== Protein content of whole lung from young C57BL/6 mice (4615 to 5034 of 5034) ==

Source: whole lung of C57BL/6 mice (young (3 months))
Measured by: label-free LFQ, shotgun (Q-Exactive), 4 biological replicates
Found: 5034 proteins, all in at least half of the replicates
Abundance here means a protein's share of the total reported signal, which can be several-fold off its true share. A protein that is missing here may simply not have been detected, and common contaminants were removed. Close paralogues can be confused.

Transcription factor p65 (Rela): 2 ppm; Ribosome production factor 2 homolog (Rpf2): 2 ppm; Vacuolar protein sorting-associated protein 37C (Vps37c): 2 ppm; Protein phosphatase 1 regulatory subunit 16A (Ppp1r16a): 2 ppm; Secretoglobin family 3A member 2 (Scgb3a2): 2 ppm; Tether containing UBX domain for GLUT4 (Aspscr1): 2 ppm; Angiopoietin-1 (Angpt1): 2 ppm; Thiamine pyrophosphokinase 1 (Tpk1): 2 ppm; Protein-glucosylgalactosylhydroxylysine glucosidase (Pgghg): 2 ppm; Telomere-associated protein RIF1 (Rif1): 1.9 ppm; Lon protease homolog 2, peroxisomal (Lonp2): 1.9 ppm; Histone PARylation factor 1 (Hpf1): 1.9 ppm; Small ribosomal subunit protein mS29 (Dap3): 1.9 ppm; Nucleoporin Nup43 (Nup43): 1.9 ppm; Sarcosine dehydrogenase, mitochondrial (Sardh): 1.9 ppm; Apolipoprotein F (Apof): 1.9 ppm; Adhesion G protein-coupled receptor L2 (Adgrl2): 1.9 ppm; Ubiquitin carboxyl-terminal hydrolase MINDY-2 (Mindy2): 1.9 ppm; Hyaluronan and proteoglycan link protein 1 (Hapln1): 1.9 ppm; TGF-beta receptor type-2 (Tgfbr2): 1.9 ppm; CD180 antigen (Cd180): 1.9 ppm; ATP-dependent RNA helicase DDX54 (Ddx54): 1.9 ppm; Golgi-specific brefeldin A-resistance guanine nucleotide exchange factor 1 (Gbf1): 1.9 ppm; Nuclear speckle splicing regulatory protein 1 (Nsrp1): 1.9 ppm.
Uncharacterized protein C11orf96 homolog (Ag2): 1.9 ppm; Neutral alpha-glucosidase C (Ganc): 1.9 ppm; NF-kappa-B essential modulator (Ikbkg): 1.9 ppm; Selenoprotein P (Selenop): 1.9 ppm; Aftiphilin (Aftph): 1.9 ppm; Golgi membrane protein 1 (Golm1): 1.9 ppm; Stefin-2 (Stfa2): 1.9 ppm; LysM and putative peptidoglycan-binding domain-containing protein 2 (Lysmd2): 1.9 ppm; Bridging integrator 3 (Bin3): 1.9 ppm; Protein phosphatase Slingshot homolog 1 (Ssh1): 1.9 ppm; Damage-control phosphatase ARMT1 (Armt1): 1.9 ppm; Vacuolar protein sorting-associated protein 33A (Vps33a): 1.9 ppm; Leucine-rich repeat-containing protein 36 (Lrrc36): 1.9 ppm; Ras-related protein Rab-43 (Rab43): 1.9 ppm; Transmembrane emp24 domain-containing protein 3 (Tmed3): 1.8 ppm; Nuclear factor related to kappa-B-binding protein (Nfrkb): 1.8 ppm; tRNA-dihydrouridine(47) synthase [NAD(P)(+)]-like (Dus3l): 1.8 ppm; Protein IMPACT (Impact): 1.8 ppm; Serologically defined colon cancer antigen 8 homolog (Sdccag8): 1.8 ppm; Family with sequence similarity 81, member B (Fam81b): 1.8 ppm; Nucleolar protein 3 (Nol3): 1.8 ppm; Nucleolar protein 14 (Nop14): 1.8 ppm; Acyl-coenzyme A thioesterase 11 (Acot11): 1.8 ppm; Long-chain fatty acid transport protein 4 (Slc27a4): 1.8 ppm.
Non-receptor tyrosine-protein kinase TYK2 (Tyk2): 1.8 ppm; Coiled-coil domain-containing protein 50 (Ccdc50): 1.8 ppm; GPI inositol-deacylase (Pgap1): 1.8 ppm; Ephrin type-A receptor 2 (Epha2): 1.8 ppm; C2 domain-containing protein 3 (C2cd3): 1.8 ppm; Signal peptide peptidase (Hm13): 1.8 ppm; Iron-sulfur cluster assembly 2 homolog, mitochondrial (Isca2): 1.8 ppm; HAI-2 related small peptide (H2rsp): 1.8 ppm; Prickle-like protein 2 (Prickle2): 1.8 ppm; Ciliary microtubule inner protein 2B (Cimip2b): 1.8 ppm; Protein BCAP (Odf2l): 1.8 ppm; Peptidyl-prolyl cis-trans isomerase FKBP10 (Fkbp10): 1.8 ppm; CAP-Gly domain-containing linker protein 2 (Clip2): 1.8 ppm; Lysosomal alpha-glucosidase (Gaa): 1.8 ppm; Serine/threonine-protein phosphatase 4 catalytic subunit (Ppp4c): 1.8 ppm; Chromobox protein homolog 6 (Cbx6): 1.8 ppm; Transforming growth factor beta-2 proprotein (Tgfb2): 1.8 ppm; Ubiquitin conjugation factor E4 B (Ube4b): 1.8 ppm; Atrial natriuretic peptide receptor 3 (Npr3): 1.7 ppm; Protein disulfide isomerase Creld2 (Creld2): 1.7 ppm; MKIAA0357 protein (mKIAA0357): 1.7 ppm; PWWP domain-containing DNA repair factor 3A (Pwwp3a): 1.7 ppm; Death domain-associated protein 6 (Daxx): 1.7 ppm; Mitochondrial transcription rescue factor 1 (Mtres1): 1.7 ppm.
Sorting nexin-17 (Snx17): 1.7 ppm; Ectonucleoside triphosphate diphosphohydrolase 2 (Entpd2): 1.7 ppm; Ras association domain-containing protein 2 (Rassf2): 1.7 ppm; Nuclear respiratory factor 1 (Nrf1): 1.7 ppm; High mobility group protein 20A (Hmg20a): 1.7 ppm; Heat shock 70 kDa protein 14 (Hspa14): 1.7 ppm; Uncharacterized protein KIAA0513 (Kiaa0513): 1.7 ppm; Protein CTLA-2-alpha (Ctla2a): 1.7 ppm; Cyclin-dependent kinase-like 5 (Cdkl5): 1.7 ppm; 4-aminobutyrate aminotransferase, mitochondrial (Abat): 1.7 ppm; Pleckstrin homology domain-containing family A member 2 (Plekha2): 1.7 ppm; RING-type E3 ubiquitin-protein ligase PPIL2 (Ppil2): 1.7 ppm; Leiomodin-2 (Lmod2): 1.7 ppm; Peroxisomal targeting signal 1 receptor (Pex5): 1.7 ppm; Centrosomal protein 192 (Cep192): 1.7 ppm; Centromere protein C (Cenpc): 1.7 ppm; GRIP and coiled-coil domain-containing protein 2 (Gcc2): 1.7 ppm; Dehydrogenase/reductase SDR family member 13 (Dhrs13): 1.6 ppm; WW domain-containing adapter protein with coiled-coil (Wac): 1.6 ppm; Palmitoyl-protein thioesterase ABHD10, mitochondrial (Abhd10): 1.6 ppm; Leukocyte receptor cluster member 8 homolog (Leng8): 1.6 ppm; Dolichyl-diphosphooligosaccharide--protein glycosyltransferase subunit TUSC3 (Tusc3): 1.6 ppm; Small ribosomal subunit protein mS31 (Mrps31): 1.6 ppm; RRP15-like protein (Rrp15): 1.6 ppm.
Bone morphogenetic protein 5 (Bmp5): 1.6 ppm; Transient receptor potential cation channel subfamily M member 4 (Trpm4): 1.6 ppm; Kinesin-like protein KIF21A (Kif21a): 1.6 ppm; Lariat debranching enzyme (Dbr1): 1.6 ppm; Conserved oligomeric Golgi complex subunit 3 (Cog3): 1.6 ppm; Regulation of nuclear pre-mRNA domain-containing protein 1A (Rprd1a): 1.6 ppm; Myosin, heavy polypeptide 13, skeletal muscle (Myh13): 1.6 ppm; Sorting nexin-8 (Snx8): 1.6 ppm; Anamorsin (Ciapin1): 1.6 ppm; Retinol dehydrogenase 14 (Rdh14): 1.6 ppm; GRB2-related adaptor protein 2 (Grap2): 1.6 ppm; EKC/KEOPS complex subunit Tprkb (Tprkb): 1.6 ppm; Wolframin (Wfs1): 1.6 ppm; Metabotropic glutamate receptor 1 (Grm1): 1.6 ppm; Protein AATF (Aatf): 1.6 ppm; Alpha-globin transcription factor CP2 (Tfcp2): 1.6 ppm; Tyrosine-protein phosphatase non-receptor type substrate 1 (Sirpa): 1.6 ppm; Retinoic acid receptor RXR-alpha (Rxra): 1.6 ppm; Very-long-chain (3R)-3-hydroxyacyl-CoA dehydratase 2 (Hacd2): 1.6 ppm; Striated muscle-specific serine/threonine-protein kinase (Speg): 1.6 ppm; O-phosphoseryl-tRNA(Sec) selenium transferase (Sepsecs): 1.6 ppm; Adhesion G protein-coupled receptor L3 (Adgrl3): 1.5 ppm; Cytokine receptor-like factor 1 (Crlf1): 1.5 ppm; Host cell factor 2 (Hcfc2): 1.5 ppm.
Mth938 domain-containing protein (Aamdc): 1.5 ppm; RNA-binding protein 45 (Rbm45): 1.5 ppm; Microtubule-associated protein 1A (Map1a): 1.5 ppm; Guanine nucleotide exchange factor VAV2 (Vav2): 1.5 ppm; Kinase D-interacting substrate of 220 kDa (Kidins220): 1.5 ppm; Eukaryotic translation initiation factor 4E type 3 (Eif4e3): 1.5 ppm; 5-formyltetrahydrofolate cyclo-ligase (Mthfs): 1.5 ppm; Papillary Renal Cell carcinoma (Translocation-associated) (Prcc): 1.5 ppm; Immunoglobulin heavy variable V1-11 (Ighv1-11): 1.5 ppm; Serine racemase (Srr): 1.5 ppm; Arylamine N-acetyltransferase 2 (Nat2): 1.5 ppm; Large ribosomal subunit protein mL46 (Mrpl46): 1.5 ppm; Spermatogenesis-defective protein 39 homolog (Vipas39): 1.5 ppm; General transcription factor IIF subunit 1 (Gtf2f1): 1.5 ppm; Histone-lysine N-methyltransferase EHMT1 (Ehmt1): 1.5 ppm; CCR4-NOT transcription complex subunit 7 (Cnot7): 1.5 ppm; Acidic mammalian chitinase (Chia): 1.5 ppm; Myeloid leukemia factor 2 (Mlf2): 1.5 ppm; Predicted gene, EG634650 (Gbp11): 1.5 ppm; Chromodomain-helicase-DNA-binding protein 5 (Chd5): 1.5 ppm; BAG family molecular chaperone regulator 2 (Bag2): 1.5 ppm; Large ribosomal subunit protein bL28m (Mrpl28): 1.5 ppm; Angiomotin-like protein 2 (Amotl2): 1.5 ppm; Peptidyl-prolyl cis-trans isomerase FKBP7 (Fkbp7): 1.5 ppm.
Ubiquitin-like domain-containing CTD phosphatase 1 (Ublcp1): 1.5 ppm; Semaphorin-3G (Sema3g): 1.5 ppm; Deubiquitinase OTUD6B (Otud6b): 1.5 ppm; 40S ribosomal protein S4 (Rps4l): 1.5 ppm; Vesicle-associated membrane protein 7 (Vamp7): 1.5 ppm; OTU domain-containing protein 4 (Otud4): 1.4 ppm; Heparan N-sulfatase (Sgsh): 1.4 ppm; Rho guanine nucleotide exchange factor 5 (Arhgef5): 1.4 ppm; Clusterin-associated protein 1 (Cluap1): 1.4 ppm; G patch domain-containing protein 1 (Gpatch1): 1.4 ppm; Oxysterol-binding protein-related protein 10 (Osbpl10): 1.4 ppm; DEP domain-containing mTOR-interacting protein (Deptor): 1.4 ppm; Sodium-dependent noradrenaline transporter (Slc6a2): 1.4 ppm; Forkhead box protein F1 (Foxf1): 1.4 ppm; Radial spoke head protein 3 homolog A (Rsph3a/Rsph3b): 1.4 ppm; Ectonucleotide pyrophosphatase/phosphodiesterase family member 3 (Enpp3): 1.4 ppm; Lecithin retinol acyltransferase (Lrat): 1.4 ppm; Putative monooxygenase p33MONOX (P33monox): 1.4 ppm; Chromobox protein homolog 7 (Cbx7): 1.4 ppm; Gamma-parvin (Parvg): 1.4 ppm; Interferon-induced GTP-binding protein Mx1 (Mx1): 1.4 ppm; G patch domain-containing protein 8 (Gpatch8): 1.4 ppm; Centrosomal protein of 162 kDa (Cep162): 1.4 ppm; Sodium/calcium exchanger 1 (Slc8a1): 1.4 ppm.
Unconventional myosin-IXa (Myo9a): 1.4 ppm; Zinc finger protein 219 (Znf219): 1.4 ppm; Casein kinase I isoform delta (Csnk1d): 1.4 ppm; Tumor necrosis factor alpha-induced protein 8 (Tnfaip8): 1.4 ppm; Short coiled-coil protein (Scoc): 1.4 ppm; Methionine-R-sulfoxide reductase B2, mitochondrial (Msrb2): 1.4 ppm; Cytochrome c oxidase subunit 8B, mitochondrial (Cox8b): 1.4 ppm; Protein chibby homolog 1 (Cby1): 1.4 ppm; Cleavage stimulation factor subunit 2 tau variant (Cstf2t): 1.4 ppm; Quinone oxidoreductase-like protein 1 (Cryzl1): 1.4 ppm; Phosphorylase b kinase regulatory subunit beta (Phkb): 1.4 ppm; 2-amino-3-ketobutyrate coenzyme A ligase, mitochondrial (Gcat): 1.4 ppm; SH3 and PX domain-containing protein 2B (Sh3pxd2b): 1.4 ppm; Rho guanine nucleotide exchange factor 3 (Arhgef3): 1.4 ppm; Myc-associated zinc finger protein (Maz): 1.3 ppm; Mediator of RNA polymerase II transcription subunit 1 (Med1): 1.3 ppm; Transmembrane protein 237 (Tmem237): 1.3 ppm; B9 domain-containing protein 1 (B9d1): 1.3 ppm; Target of EGR1 protein 1 (Toe1): 1.3 ppm; Dynein axonemal heavy chain 11 (Dnah11): 1.3 ppm; Intraflagellar transport protein 52 homolog (Ift52): 1.3 ppm; Family with sequence similarity 171, member A1 (Fam171a1): 1.3 ppm; Coiled-coil domain-containing protein 22 (Ccdc22): 1.3 ppm; Guanine nucleotide-binding protein G(I)/G(S)/G(O) subunit gamma-10 (Gng10): 1.3 ppm.
E3 ubiquitin-protein ligase TRIM56 (Trim56): 1.3 ppm; Actin-related protein 8 (Actr8): 1.3 ppm; FAD synthase (Flad1): 1.3 ppm; Protein HIRA (Hira): 1.3 ppm; SEC14 domain and spectrin repeat-containing protein 1 (Sestd1): 1.3 ppm; PCI domain-containing protein 2 (Pcid2): 1.3 ppm; Syntaxin-18 (Stx18): 1.3 ppm; Large ribosomal subunit protein mL41 (Mrpl41): 1.3 ppm; Spliceosome-associated protein CWC27 homolog (Cwc27): 1.3 ppm; Arf-GAP with Rho-GAP domain, ANK repeat and PH domain-containing protein 2 (Arap2): 1.3 ppm; Cyclin-dependent kinase 13 (Cdk13): 1.3 ppm; Xaa-Pro aminopeptidase 3 (Xpnpep3): 1.3 ppm; WD repeat-containing protein 47 (Wdr47): 1.3 ppm; Pleckstrin homology domain-containing family O member 1 (Plekho1): 1.3 ppm; Stimulator of interferon genes protein (Sting1): 1.3 ppm; Nitric oxide synthase-interacting protein (Nosip): 1.3 ppm; Receptor-type tyrosine-protein phosphatase O (Ptpro): 1.3 ppm; Rho GTPase-activating protein SYDE1 (Syde1): 1.3 ppm; Tubby-related protein 3 (Tulp3): 1.3 ppm; Deoxyribonuclease TATDN1 (Tatdn1): 1.2 ppm; Biotinidase (Btd): 1.2 ppm; Protein PRRC2B (Prrc2b): 1.2 ppm; Vacuolar protein sorting-associated protein 26C (Vps26c): 1.2 ppm; Signal-induced proliferation-associated 1-like protein 2 (Sipa1l2): 1.2 ppm.
Vacuolar fusion protein CCZ1 homolog (Ccz1): 1.2 ppm; Leukemia inhibitory factor receptor (Lifr): 1.2 ppm; Pre-mRNA-splicing factor 18 (Prpf18): 1.2 ppm; TSC22 domain family protein 3 (Tsc22d3): 1.2 ppm; Lebercilin (Lca5): 1.2 ppm; Serine/threonine-protein kinase WNK2 (Wnk2): 1.2 ppm; Arf-GAP with dual PH domain-containing protein 2 (Adap2): 1.2 ppm; Cilia-and flagella-associated protein 96 (Cfap96): 1.2 ppm; Dedicator of cytokinesis protein 5 (Dock5): 1.2 ppm; Ephrin-B2 (Efnb2): 1.2 ppm; Epididymis-specific alpha-mannosidase (Man2b2): 1.2 ppm; Volume-regulated anion channel subunit LRRC8A (Lrrc8a): 1.2 ppm; Zinc finger protein 37 (Zfp37): 1.2 ppm; Replication factor C subunit 5 (Rfc5): 1.2 ppm; Alpha-ketoglutarate-dependent dioxygenase alkB homolog 3 (Alkbh3): 1.2 ppm; Iron-sulfur cluster assembly 1 homolog, mitochondrial (Isca1): 1.2 ppm; NADH-ubiquinone oxidoreductase chain 2 (mt-Nd2): 1.2 ppm; Large ribosomal subunit protein uL22m (Mrpl22): 1.2 ppm; Oxysterol-binding protein-related protein 11 (Osbpl11): 1.2 ppm; E3 ubiquitin-protein ligase KCMF1 (Kcmf1): 1.1 ppm; Collagen alpha-1(X) chain (Col10a1): 1.1 ppm; 7SK snRNA methylphosphate capping enzyme (Mepce): 1.1 ppm; WD repeat-containing protein 81 (Wdr81): 1.1 ppm; E3 ubiquitin-protein ligase HECTD3 (Hectd3): 1.1 ppm.
NmrA-like family domain-containing protein 1 (Nmral1): 1.1 ppm; Ubiquinone biosynthesis O-methyltransferase, mitochondrial (Coq3): 1.1 ppm; UDP-glucose 4-epimerase (Gale): 1.1 ppm; Target of rapamycin complex 2 subunit MAPKAP1 (Mapkap1): 1.1 ppm; NF-kappa-B-activating protein (Nkap): 1.1 ppm; Gag-Pol polyprotein (gag-pro-pol): 1.1 ppm; Arf-GAP with GTPase, ANK repeat and PH domain-containing protein 3 (Agap3): 1.1 ppm; Cyclin-dependent kinase 14 (Cdk14): 1.1 ppm; Transcription initiation factor TFIID subunit 2 (Taf2): 1.1 ppm; Serine/threonine-protein kinase VRK2 (Vrk2): 1.1 ppm; tRNA (guanine(6)-N(2))-methyltransferase THUMP3 (Thumpd3): 1.1 ppm; Chromodomain-helicase-DNA-binding protein 8 (Chd8): 1.1 ppm; Mini-chromosome maintenance complex-binding protein (Mcmbp): 1.1 ppm; Syndecan-3 (Sdc3): 1.1 ppm; FERM domain-containing protein 4B (Frmd4b): 1.1 ppm; Zinc finger ZZ-type and EF-hand domain-containing protein 1 (Zzef1): 1.1 ppm; Transcription factor PU.1 (Spi1): 1.1 ppm; Mitochondrial coenzyme A transporter SLC25A42 (Slc25a42): 1.1 ppm; ATP-binding cassette sub-family F member 3 (Abcf3): 1 ppm; Poly [ADP-ribose] polymerase 2 (Parp2): 1 ppm; Mediator of RNA polymerase II transcription subunit 12 (Med12): 1 ppm; Rho GTPase-activating protein 22 (Arhgap22): 1 ppm; Phosphatidylinositol-3,5-bisphosphate 3-phosphatase MTMR6 (Mtmr6): 1 ppm; MLV-related proviral Env polyprotein (Fv4): 1 ppm.
Myeloid-associated differentiation marker (Myadm): 1 ppm; Tyrosine--tRNA ligase, mitochondrial (Yars2): 1 ppm; Microtubule-associated tumor suppressor 1 homolog (Mtus1): 1 ppm; D-beta-hydroxybutyrate dehydrogenase, mitochondrial (Bdh1): 1 ppm; Dephospho-CoA kinase domain-containing protein (Dcakd): 1 ppm; Endoplasmic reticulum metallopeptidase 1 (Ermp1): 1 ppm; Golgi-associated PDZ and coiled-coil motif-containing protein (Gopc): 1 ppm; GPI-anchor transamidase (Pigk): 1 ppm; Ankyrin repeat and KH domain containing 1 (Ankhd1): 1 ppm; Dynein, axonemal, heavy chain 10 (Dnah10): 1 ppm; SH3 domain-binding glutamic acid-rich-like protein 2 (Sh3bgrl2): 1 ppm; Leupaxin (Lpxn): 1 ppm; Tubulin beta-2B chain (Tubb2b): 1 ppm; Protein tyrosine phosphatase type IVA 3 (Ptp4a3): 0.99 ppm; Dynein axonemal light chain 1 (Dnal1): 0.99 ppm; Mediator of RNA polymerase II transcription subunit 17 (Med17): 0.98 ppm; WD repeat domain phosphoinositide-interacting protein 1 (Wipi1): 0.98 ppm; Mitogen-activated protein kinase kinase kinase kinase 2 (Map4k2): 0.96 ppm; Protein FAM76B (Fam76b): 0.95 ppm; MMS19 nucleotide excision repair protein homolog (Mms19): 0.95 ppm; Synaptotagmin-like protein 4 (Sytl4): 0.95 ppm; Rho GTPase-activating protein 26 (Arhgap26): 0.95 ppm; Transcriptional regulator QRICH1 (Qrich1): 0.95 ppm; Phosphatidylinositol 4-phosphate 5-kinase type-1 alpha (Pip5k1a): 0.94 ppm.
Large ribosomal subunit protein eL37 (Rpl37): 0.94 ppm; Calcium uniporter regulatory subunit MCUb, mitochondrial (Mcub): 0.94 ppm; Probable ATP-dependent RNA helicase DDX52 (Ddx52): 0.94 ppm; Cilia- and flagella-associated protein 69 (Cfap69): 0.94 ppm; C-type lectin domain family 11 member A (Clec11a): 0.94 ppm; Multidrug resistance-associated protein 1 (Abcc1): 0.93 ppm; RUS family member 1 (Rusf1): 0.93 ppm; Cyclin-dependent kinase 4 inhibitor C (Cdkn2c): 0.93 ppm; Protein DOP1B (Dop1b): 0.93 ppm; PHD finger protein 10 (Phf10): 0.93 ppm; Golgi SNAP receptor complex member 2 (Gosr2): 0.92 ppm; Probable E3 ubiquitin-protein ligase IRF2BPL (Irf2bpl): 0.91 ppm; ATP-binding cassette sub-family D member 1 (Abcd1): 0.91 ppm; KAT8 regulatory NSL complex subunit 3 (Kansl3): 0.9 ppm; Receptor expression-enhancing protein 6 (Reep6): 0.9 ppm; Coiled-coil domain-containing protein 186 (Ccdc186): 0.9 ppm; TBC1 domain family member 2B (Tbc1d2b): 0.9 ppm; N-alpha-acetyltransferase 20 (Naa20): 0.89 ppm; Adenylate kinase 7 (Ak7): 0.89 ppm; Induced myeloid leukemia cell differentiation protein Mcl-1 homolog (Mcl1): 0.88 ppm; Probable U3 small nucleolar RNA-associated protein 11 (Utp11): 0.88 ppm; Epidermal growth factor receptor kinase substrate 8-like protein 1 (Eps8l1): 0.88 ppm; DENN domain-containing protein 2D (Dennd2d): 0.87 ppm; PDZ domain-containing protein GIPC1 (Gipc1): 0.87 ppm.
Exosome complex component MTR3 (Exosc6): 0.86 ppm; Myosin, light chain 10, regulatory (Myl10): 0.86 ppm; Transcription initiation factor TFIID subunit 11 (Taf11): 0.86 ppm; Transcription initiation factor TFIID subunit 9B (Taf9b): 0.86 ppm; Opioid growth factor receptor (Ogfr): 0.85 ppm; RNA 3'-terminal phosphate cyclase-like protein (Rcl1): 0.85 ppm; Prenylcysteine oxidase 1-like (Pcyox1l): 0.85 ppm; FERM domain-containing protein 6 (Frmd6): 0.84 ppm; B9 domain-containing protein 2 (B9d2): 0.84 ppm; E3 ubiquitin-protein ligase UBR3 (Ubr3): 0.84 ppm; F-box DNA helicase 1 (Fbh1): 0.82 ppm; Ras-like protein family member 12 (Rasl12): 0.81 ppm; Rab11 family-interacting protein 2 (Rab11fip2): 0.8 ppm; TraB domain-containing protein (Trabd): 0.8 ppm; N-alpha-acetyltransferase 30 (Naa30): 0.8 ppm; Probable arginine--tRNA ligase, mitochondrial (Rars2): 0.79 ppm; Ubiquitin-conjugating enzyme E2 G1 (Ube2g1): 0.78 ppm; Complement component receptor 1-like protein (Cr1l): 0.78 ppm; Phosphatidylinositol 3,4,5-trisphosphate 5-phosphatase 2 (Inppl1): 0.77 ppm; DDB1- and CUL4-associated factor 13 (Dcaf13): 0.76 ppm; Oxidoreductase NAD-binding domain-containing protein 1 (Oxnad1): 0.75 ppm; Nicotinamide/nicotinic acid mononucleotide adenylyltransferase 3 (Nmnat3): 0.75 ppm; Phosphatidylinositol 4,5-bisphosphate 3-kinase catalytic subunit alpha isoform (Pik3ca): 0.75 ppm; Matrix metallopeptidase 28 (epilysin) (Mmp28): 0.74 ppm.
Ankyrin repeat and MYND domain-containing protein 2 (Ankmy2): 0.72 ppm; AFG1-like ATPase (Afg1l): 0.72 ppm; H(+)/Cl(-) exchange transporter 4 (Clcn4): 0.72 ppm; Tetranectin (Clec3b): 0.72 ppm; Probable E3 ubiquitin-protein ligase MID2 (Mid2): 0.71 ppm; Complement component C7 (C7): 0.71 ppm; Polyamine-transporting ATPase 13A3 (Atp13a3): 0.69 ppm; Vang-like protein 2 (Vangl2): 0.69 ppm; Disco-interacting protein 2 homolog A (Dip2a): 0.69 ppm; Proton-coupled zinc antiporter SLC30A9, mitochondrial (Slc30a9): 0.68 ppm; Coiled-coil domain-containing protein 134 (Ccdc134): 0.67 ppm; Microspherule protein 1 (Mcrs1): 0.66 ppm; NudC domain-containing protein 3 (Nudcd3): 0.65 ppm; Cysteine protease ATG4B (Atg4b): 0.64 ppm; Ribosomal oxygenase 1 (Riox1): 0.64 ppm; Endoplasmic reticulum lectin 1 (Erlec1): 0.64 ppm; Vesicle transport through interaction with t-SNAREs homolog 1A (Vti1a): 0.63 ppm; Coiled-coil domain-containing protein 40 (Ccdc40): 0.62 ppm; Poly(A) polymerase alpha (Papola): 0.61 ppm; Polypeptide N-acetylgalactosaminyltransferase 2 (Galnt2): 0.61 ppm; Mitochondrial potassium channel ATP-binding subunit (Abcb8): 0.61 ppm; Cilia- and flagella-associated protein 44 (Cfap44): 0.6 ppm; Bridge-like lipid transfer protein family member 3B (Bltp3b): 0.6 ppm; Inhibitor of growth protein 4 (Ing4): 0.6 ppm.
Serine hydrolase-like protein (Serhl): 0.6 ppm; Cilia- and flagella-associated protein 161 (Cfap161): 0.6 ppm; Caspase-7 (Casp7): 0.57 ppm; Carboxyl-terminal PDZ ligand of neuronal nitric oxide synthase protein (Nos1ap): 0.56 ppm; Vacuole membrane protein 1 (Vmp1): 0.56 ppm; Fructose-2,6-bisphosphatase TIGAR (Tigar): 0.56 ppm; Ear6 protein (Ear6): 0.56 ppm; Coiled-coil domain-containing protein 78 (Ccdc78): 0.55 ppm; Ribosomal protein S6 kinase alpha-4 (Rps6ka4): 0.54 ppm; Serine/threonine-protein phosphatase 2A 55 kDa regulatory subunit B delta isoform (Ppp2r2d): 0.54 ppm; Mitogen-activated protein kinase kinase kinase 5 (Map3k5): 0.54 ppm; Myeloid differentiation primary response protein MyD88 (Myd88): 0.53 ppm; Rho GTPase-activating protein p115 (Arhgap4): 0.52 ppm; RAD50-interacting protein 1 (Rint1): 0.52 ppm; Zinc fingers and homeoboxes protein 1 (Zhx1): 0.51 ppm; Protein Njmu-R1 (5730455P16Rik): 0.51 ppm; Meckelin (Tmem67): 0.5 ppm; Dehydrogenase/reductase SDR family member 11 (Dhrs11): 0.5 ppm; Ubiquitin carboxyl-terminal hydrolase 3 (Usp3): 0.49 ppm; Large ribosomal subunit protein mL49 (Mrpl49): 0.49 ppm; Crystallin beta-gamma domain containing 1 (Crybg1): 0.48 ppm; Selenoprotein M (Selenom): 0.48 ppm; Nuclear factor NF-kappa-B p100 subunit (Nfkb2): 0.48 ppm; Microtubule-associated protein 2 (Map2): 0.47 ppm.
U11/U12 small nuclear ribonucleoprotein 35 kDa protein (Snrnp35): 0.47 ppm; Selenocysteine insertion sequence-binding protein 2-like (Secisbp2l): 0.46 ppm; Large ribosomal subunit protein uL10m (Mrpl10): 0.45 ppm; MAX gene-associated protein (Mga): 0.45 ppm; Lymphocyte cytosolic protein 2 (Lcp2): 0.44 ppm; Rho guanine nucleotide exchange factor 28 (Arhgef28): 0.43 ppm; Mothers against decapentaplegic homolog 5 (Smad5): 0.4 ppm; Homeobox protein Meis1 (Meis1/Meis2): 0.4 ppm; Phosphatidylinositol 4,5-bisphosphate 3-kinase catalytic subunit beta isoform (Pik3cb): 0.39 ppm; Dual specificity protein kinase CLK3 (Clk3): 0.38 ppm; WD repeat-containing protein 90 (Wdr90): 0.38 ppm; Thyroid hormone receptor alpha (Thra): 0.38 ppm; Dehydrogenase/reductase SDR family member 7C (Dhrs7c): 0.38 ppm; Golgi phosphoprotein 3-like (Golph3l): 0.37 ppm; NHS-like protein 2 (Nhsl2): 0.37 ppm; BRD4-interacting chromatin-remodeling complex-associated protein (Bicra): 0.36 ppm; Guanine nucleotide-binding protein-like 1 (Gnl1): 0.35 ppm; Low-density lipoprotein receptor-related protein 2 (Lrp2): 0.35 ppm; Receptor-type tyrosine-protein phosphatase kappa (Ptprk): 0.35 ppm; Cytochrome P450 2E1 (Cyp2e1): 0.32 ppm; Protocadherin 18 (Pcdh18): 0.31 ppm; cGMP-dependent 3',5'-cyclic phosphodiesterase (Pde2a): 0.3 ppm; G patch domain-containing protein 11 (Gpatch11): 0.29 ppm; Ubinuclein-2 (Ubn2): 0.29 ppm.
UV radiation resistance-associated protein (Uvrag): 0.29 ppm; Transcription initiation factor TFIID subunit 7 (Taf7): 0.28 ppm; Cystin-1 (Cys1): 0.25 ppm; Speckle targeted PIP5K1A-regulated poly(A) polymerase (Tut1): 0.24 ppm; Transcription elongation factor, mitochondrial (Tefm): 0.23 ppm; Telomerase RNA component interacting RNase (Trir): 0.23 ppm; Mitochondrial import inner membrane translocase subunit TIM14 (Dnajc19): 0.19 ppm; Leptin receptor (Lepr): 0.19 ppm; Pre-mRNA-splicing factor CWC25 homolog (Cwc25): 0.17 ppm; A kinase (PRKA) anchor protein 14 (Akap14): 0.15 ppm; Ras GTPase-activating protein 2 (Rasa2): 0.15 ppm; Cilia- and flagella-associated protein 74 (Cfap74): 0.1 ppm.